Ostm1 – Osteoclastogenesis associated transmembrane protein 1 in Rattus norvegicus

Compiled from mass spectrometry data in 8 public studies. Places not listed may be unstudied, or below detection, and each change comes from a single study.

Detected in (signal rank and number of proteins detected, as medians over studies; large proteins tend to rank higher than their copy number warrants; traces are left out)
- bone marrow mesenchymal stromal cells: #3300 of 7300 (1 study)
- R28 cells: #2600 of 4200 (1 study)
- submandibular gland: #2800 of 4700 (1 study)
- neurointermediate lobe of pituitary: #4000 of 7000 (1 study)
- heart: #4300 of 6700 (1 study)

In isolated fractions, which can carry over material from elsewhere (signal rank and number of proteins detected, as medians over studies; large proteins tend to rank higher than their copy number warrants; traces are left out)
- cortical neurons, cell surface: #220 of 830 (1 study)

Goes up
- lung tissue of rats; 3 h after oleic acid vs before treatment: 1.6-fold (n=3)

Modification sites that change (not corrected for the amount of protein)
- S329 phosphorylation (Q4QQU9): differentiated rat L6 myotubes; berberine vs untreated: 3.8-fold higher (n=4)
- S329 phosphorylation (Q4QQU9): differentiated rat L6 myotubes; DNP vs untreated: 6.7-fold higher (n=4)
- S329 phosphorylation (Q4QQU9): differentiated rat L6 myotubes; aripiprazole vs untreated: 18-fold higher (n=4)
- S329 phosphorylation (Q4QQU9): differentiated rat L6 myotubes; AICAR and A-769662 vs untreated: 8.6-fold higher (n=3)
- S329 phosphorylation (Q4QQU9): differentiated rat L6 myotubes; hyperosmotic stress vs untreated: 2.8-fold higher (n=3)